**Prohibitin-2 (phb2), Schizosaccharomyces pombe [O94550]**

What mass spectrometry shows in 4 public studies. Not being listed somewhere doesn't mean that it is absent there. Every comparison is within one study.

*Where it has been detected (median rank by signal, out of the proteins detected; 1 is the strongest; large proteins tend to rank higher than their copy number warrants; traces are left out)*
  cultured cells	rank 900 of 2400 (3 studies, 800 to 1300)

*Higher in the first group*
  Schizosaccharomyces pombe whole-cell lysates | phosphate-free medium for 8 h vs before starvation | 1.3-fold
  Schizosaccharomyces pombe whole-cell lysates | phosphate-free medium for 12 h vs before starvation | 1.4-fold
  Schizosaccharomyces pombe whole-cell lysates | phosphate-free medium for 24 h vs before starvation | 1.7-fold